**CHMP4C, Charged multivesicular body protein 4c in Homo sapiens**

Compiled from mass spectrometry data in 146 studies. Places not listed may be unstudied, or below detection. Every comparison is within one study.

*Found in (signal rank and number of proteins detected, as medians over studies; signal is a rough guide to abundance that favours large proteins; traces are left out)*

jejunal enterocytes [no. 1800 of 6200 (1 study)]
intestinal epithelial cell monolayers [no. 1800 of 5500 (1 study)]
colorectal adenoma [no. 1800 of 5200 (2 studies)]
colon organoids [no. 2200 of 7500 (1 study)]
EBC-1 cells [no. 2100 of 7100 (1 study)]
kidney tubules [no. 1900 of 5000 (1 study)]
urine [no. 1200 of 2000 (1 study)]
SW1463 cells [no. 2800 of 8600 (1 study)]
MM.1S cells [no. 2600 of 6900 (2 studies, 330 to 4900)]
exocrine pancreas [no. 2600 of 6700 (1 study)]
ABC-1 cells [no. 1900 of 3300 (1 study)]
HT-29 cells [no. 3200 of 9100 (3 studies, 3200 to 4400)]
NCI-H292 cells [no. 2600 of 6000 (1 study)]
jejunal mucosa [no. 2800 of 6400 (1 study)]
H441 cells [no. 3100 of 7700 (2 studies, 2900 to 3300)]
pancreas [no. 2800 of 6300 (2 studies, 1500 to 4100)]
22Rv1 cells [no. 2500 of 4900 (3 studies, 1600 to 4500)]
pancreatic cancer cell lines [no. 2200 of 3500 (1 study)]
SW620 cells [no. 3100 of 7200 (2 studies, 2300 to 4000)]
AGS cells [no. 3000 of 6400 (2 studies)]
KM12L4a cells [no. 2800 of 5600 (1 study)]
JHOC-5 cells [no. 3100 of 6900 (2 studies, 2800 to 3400)]
OE19 cells [no. 2100 of 3200 (1 study)]
stratum corneum [no. 2300 of 3500 (1 study)]
esophagus [no. 2200 of 3400 (1 study)]
LS174T cells [no. 3000 of 6000 (1 study)]
LS180 cells [no. 4100 of 11000 (1 study)]
Huh7 cells [no. 3400 of 7200 (2 studies, 2500 to 4200)]
intestinal organoid monolayers (Homo sapiens with microbial community) [no. 3200 of 6300 (1 study)]
colorectal cancer organoids [no. 3200 of 6300 (2 studies, 3000 to 3400)]
A431 cells [no. 3600 of 8000 (2 studies, 3200 to 4100)]
colon goblet cells [no. 3400 of 6800 (1 study)]
SNU-C5 cells (Homo sapiens with Escherichia coli) [no. 4000 of 9100 (1 study)]
SNU-C5 cells [no. 3800 of 8000 (1 study)]
RKO cells [no. 3500 of 7000 (3 studies, 2500 to 3600)]
rectal cancer [no. 2700 of 4000 (1 study)]
HFFF-TERT fibroblasts (Homo sapiens with Human betaherpesvirus 5) [no. 3800 of 7800 (1 study)]
LS1034 cells [no. 3800 of 7900 (1 study)]
HUVEC-CS cells [no. 3300 of 5900 (1 study)]
NCI-H1568 cells [no. 3700 of 7200 (1 study)]
PC-3 cells [no. 3800 of 7500 (5 studies, 2800 to 5900)]
PSN1 cells [no. 4200 of 8900 (1 study)]
pancreatic islets [no. 3700 of 6900 (1 study)]
prostate cancer cells [no. 4400 of 9600 (1 study)]
SW480 cells [no. 4000 of 7900 (5 studies, 3600 to 4200)]
enteroids [no. 3600 of 6300 (1 study)]
VCaP cells [no. 3600 of 6300 (2 studies, 2900 to 4300)]
HEK293A cells [no. 3000 of 4400 (1 study)]
GP2d cells [no. 3800 of 6700 (1 study)]
transplanted colon organoids [no. 3200 of 4700 (1 study)]
Hep3B2.1-7 cells [no. 3800 of 6600 (1 study)]
skin [no. 3400 of 5200 (1 study)]
gastric cancer cell lines [no. 4200 of 7500 (1 study)]
Panc 10.05 cells [no. 3600 of 5500 (1 study)]
urothelial cells (Homo sapiens with BK polyomavirus) [no. 4200 of 7500 (1 study)]
LNCaP AI cells [no. 4000 of 6700 (1 study)]
A2780 cells [no. 4300 of 7600 (2 studies, 4200 to 4300)]
jejunal enteroids [no. 4000 of 6700 (1 study)]
liver metastasis [no. 4100 of 7000 (1 study)]
colorectal tumor [no. 5000 of 10000 (1 study)]
HaCaT cells (Homo sapiens with Human alphaherpesvirus 1) [no. 3800 of 5800 (1 study)]
H460 cells [no. 4100 of 6500 (1 study)]
NCI-H660 cells [no. 4900 of 9500 (1 study)]
HEK293 cells [no. 4300 of 7000 (7 studies, 1200 to 5300)]
urothelial cells [no. 4400 of 7500 (1 study)]
LNCaP cells [no. 4100 of 6300 (2 studies, 3600 to 4700)]
K562 cells [no. 4300 of 6900 (5 studies, 2300 to 5200)]
glioma stem cells [no. 4300 of 7000 (1 study)]
Caco-2 cells [no. 4400 of 7400 (1 study)]
BT-474 cells [no. 4600 of 8000 (2 studies, 3300 to 6000)]
HCCLM3 cells [no. 4000 of 5800 (1 study)]
DLD-1 cells [no. 4900 of 8900 (3 studies, 4300 to 5900)]
VL-17A cells [no. 4100 of 6100 (1 study)]
Calu-3 cells (Homo sapiens with Severe acute respiratory syndrome coronavirus 2) [no. 4500 of 7500 (2 studies, 4100 to 5000)]
Calu-3 cells [no. 4500 of 7400 (2 studies, 4100 to 4900)]
Caco-2 cells (Homo sapiens with Severe acute respiratory syndrome coronavirus 2) [no. 4500 of 7400 (1 study)]
MCF-7 cells [no. 4600 of 7500 (6 studies, 3600 to 5700)]
HepG2 cells [no. 4900 of 8400 (2 studies, 3800 to 5900)]
MDA-MB-468 cells [no. 5500 of 11000 (1 study)]
A-498 cells [no. 4600 of 7400 (1 study)]
T47D cells [no. 4500 of 6900 (1 study)]
HaCaT cells [no. 4800 of 7700 (2 studies, 3800 to 5900)]
prostate cancer organoids [no. 4600 of 7100 (1 study)]
ovarian tumor [no. 5200 of 8900 (1 study)]
HEK293T cells [no. 4600 of 6800 (4 studies, 3700 to 5200)]
OV81.2 cells [no. 4700 of 7200 (1 study)]
A549 cells [no. 4900 of 7700 (8 studies, middle half 4500 to 5100)]
A549 cells (Homo sapiens with Influenza A virus) [no. 5300 of 8800 (2 studies, 5000 to 5600)]
HCT116 cells [no. 4900 of 7400 (3 studies, 4800 to 4900)]
QBI-293 cells [no. 4800 of 7000 (1 study)]
mammary xenograft tumor (Homo sapiens with Mus musculus) [no. 5200 of 8300 (1 study)]
MCF10A cells [no. 5000 of 7400 (3 studies, 4200 to 5900)]
NCI-H1975 cells [no. 5200 of 7900 (1 study)]
Flp-In 293 cells [no. 5200 of 7700 (1 study)]
JJN-3 cells [no. 5600 of 8400 (1 study)]
PANC-1 cells [no. 5500 of 7800 (1 study)]
T-REx-293 cells [no. 6000 of 8900 (1 study)]
COR-L24 cells [no. 5900 of 8500 (1 study)]
MIA PaCa-2 cells [no. 6000 of 8600 (1 study)]
trophectoderm-like cells [no. 6000 of 8600 (1 study)]

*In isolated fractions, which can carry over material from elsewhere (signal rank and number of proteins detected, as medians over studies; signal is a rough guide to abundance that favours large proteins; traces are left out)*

Caco-2 cells, extracellular vesicles [no. 200 of 1700 (1 study)]
urine, extracellular vesicles [no. 230 of 1600 (2 studies, 180 to 280)]
HUVEC, extracellular vesicles (Homo sapiens with Zika virus) [no. 150 of 660 (1 study)]
amniotic fluid, extracellular vesicles [no. 740 of 4100 (2 studies, 530 to 940)]
HT-29 cells, extracellular vesicles [no. 580 of 2300 (1 study)]
LoVo cells, extracellular vesicles [no. 580 of 2000 (1 study)]
nasal epithelial cells, mucus [no. 1000 of 4000 (1 study)]

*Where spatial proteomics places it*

nucleus (UniProt gives cytoplasm and cytosol) [NCI-H1568 cells]

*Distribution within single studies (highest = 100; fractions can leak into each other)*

HCC1419 cells 100, HCC1143 cells 35, HCC38 cells 30, BT-20 cells 25, down to MDA-MB-157 cells 13
HCC1599 cells 100, SUM185PE cells 83, HCC1937 cells 75, HCC2157 cells 70, down to BT-549 cells 37
RKO cells 100, HT-29 cells 75, induced pluripotent stem cells 27
COG-LL-356h cells 100, CCRF-SB cells 45, TANOUE cells 30, LC4-1 cells 15, down to BE-13 cells 5
A431 cells 100, MCF7 cells 67, K562 cells 48, NCI-H1975 cells 30, down to NCI-H2030 cells 12
Hep3B cells 100, SNU-182 cells 84, Huh7 cells 82, PLC/PRF/5 cells 75, down to HuH-1 cells 16

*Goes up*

vemurafenib (24 h) vs untreated — human A375 melanoma cells — 1.9x (n=3)
riboflavin-deficient vs 1 µM riboflavin medium, 144 h — human A375 melanoma cells — 1.6x (n=5)
term vs second trimester gestation — extracellular vesicles isolated from human amniotic fluid — 2.5x (n=6)
covalent PIN1 inhibitor CL41 vs DMSO — cultured human cells — 1.5x (n=2)
Torin vs DMSO — cultured human cells (FamC set) — 1.3x (n=4)
embryoid body differentiation vs undifferentiated stem cells — embryoid bodies differentiated from human HS980 embryonic stem cells vs human HS980 embryonic stem cells — 1.4x (n=3)
auxin-induced UPF1 depletion (24 h) vs DMSO — human HCT116 cells with auxin-inducible degron-tagged UPF1 — 1.9x (n=4)
doxycycline-induced SPG7 E409Q vs uninduced (DMSO) — human HEK cells with inducible His-tagged SPG7 — 1.8x (n=5)
10-fold excess cysteine vs complete medium (24 h) — human HEK293T cells — 1.9x (n=4)
MG132 vs DMSO in complete medium — human HEK293T cells — 1.6x (n=4)
day 17 of differentiation vs day 0 — human induced pluripotent stem cells differentiated into keratinocytes in culture — 2.3x (n=5)
day 7 of differentiation vs day 0 iPSCs — human Ff-I01 iPSCs differentiated into hepatocyte-like cells in 2D culture — 1.8x (n=3)
day 21 of differentiation vs day 0 iPSCs — human Ff-I01 iPSCs differentiated into hepatocyte-like cells in 2D culture — 2.1x (n=3)
FGF2 (24 h) vs control — human MCF-7 breast cancer cells — quantified only in FGF2 24 h (n=3)
FGF4 (24 h) vs control — human MCF-7 breast cancer cells — quantified only in FGF4 24 h (n=3)
long-term estrogen-deprived (LTED) vs parental, both serum-starved and unstimulated — human MCF7 breast cancer cells — 1.9x (n=3)
long-term estrogen-deprived (LTED) cells in their own estrogen-free medium vs parental cells in normal medium — human MCF7 breast cancer cells — 2x (n=3)
wheldone (1 µM, 24 h) vs DMSO — human OVCAR3 ovarian cancer cells — 1.5x (n=3)
PC3 prostate cancer cells vs benign RWPE-1 cells, both in MEM — human PC3 prostate cancer cells vs human RWPE-1 benign prostate epithelial cells — 1.9x (n=3)
palbociclib alone (enlarged) vs palbociclib plus Torin1 for 6 days — human RPE1 cells arrested in G1 with palbociclib — 2.3x (n=3)
enlarged cells vs contact-inhibited cells, both in palbociclib for 6 days — human RPE1 cells arrested in G1 with palbociclib — 1.8x (n=3)
100 mM ethanol for 48 h vs untreated — human VL-17A cells (HepG2 derivative overexpressing alcohol dehydrogenase and CYP2E1) — 1.8x (n=5)

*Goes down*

WEHI-092 (10 µM, 6 h) vs DMSO — human DLD-1 colorectal cancer cells — 3.1x (n=5)
WEHI-092 (6 h) vs DMSO — human DLD-1 colorectal adenocarcinoma cells — 3.1x (n=5)
gefitinib-resistant HCC827/GR vs parental HCC827 — human HCC827 lung adenocarcinoma cells — 1.9x (n=3)
acetaminophen vs DMSO vehicle — human HepG2 hepatoma cells — 1.7x (n=3)
day 3 of neuronal differentiation vs undifferentiated iPSCs — human KOLF2.1J iPSCs differentiated into neurons in culture — 4.9x (n=5)
WEHI-092 (10 µM, 24 h) vs DMSO — human MDA-MB-231 breast cancer cells — 3.8x (n=5)
WEHI-092 (24 h) vs DMSO — human MDA-MB-231 breast cancer cells — 3.8x (n=5)
5 uM brequinar (24 h) vs DMSO — human PaTu-8902 pancreatic cancer cells — 1.5x (n=3)
500 nM brequinar (7 days) vs DMSO — human PaTu-8902 pancreatic cancer cells — 1.5x (n=3)
5 uM brequinar (7 days) vs DMSO — human PaTu-8902 pancreatic cancer cells — 1.4x (n=3)
KSFM vs MEM culture medium in RWPE-1 cells — human RWPE-1 benign prostate epithelial cells — 1.6x (n=3)

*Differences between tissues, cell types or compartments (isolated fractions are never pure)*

HT-29 cells vs iPSCs — Homo sapiens — 2.7x higher (n=3)
islets vs exocrine tissue, non-pregnant — Homo sapiens — 1.6x lower (n=6)
RKO cells vs iPSCs — Homo sapiens — 3.7x higher (n=3)

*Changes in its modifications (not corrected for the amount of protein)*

T80 phosphorylation (Q96CF2): 10% serum (10 min) vs untreated — human BT-474 cells — 5.7x lower (n=4)